# petA (Ubiquinol-cytochrome c reductase iron-sulfur subunit) in Bordetella pertussis

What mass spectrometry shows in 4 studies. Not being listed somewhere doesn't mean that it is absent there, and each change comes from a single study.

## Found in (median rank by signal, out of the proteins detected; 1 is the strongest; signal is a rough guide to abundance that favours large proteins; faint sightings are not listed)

cultured cells	#450 of 1500 (4 studies, 160 to 730)

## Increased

Bordetella pertussis Tohama I cells grown in Stainer-Scholte medium | 50 mM MgSO4 modulating conditions vs non-modulating conditions, in wild type | 1.8× (n=5)

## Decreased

Bordetella pertussis Tohama I cultured in Steiner-Scholte medium | iron-depleted vs iron-replete medium, wild type | quantified only in WT iron-replete (n=4)
Bordetella pertussis Tohama I cultured in Steiner-Scholte medium | iron-depleted vs iron-replete medium, hfq mutant | quantified only in hfq mutant iron-replete (n=4)